Title: MGAL_10B040903, Adenylyl cyclase-associated protein in Mytilus galloprovincialis

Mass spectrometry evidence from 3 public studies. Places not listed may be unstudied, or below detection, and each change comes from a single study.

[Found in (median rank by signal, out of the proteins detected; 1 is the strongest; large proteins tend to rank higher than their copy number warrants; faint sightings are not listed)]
  hemocytes: no. 43 of 1100 (1 study)
  gill: no. 130 of 3600 (1 study)
  oocytes: no. 350 of 2700 (1 study)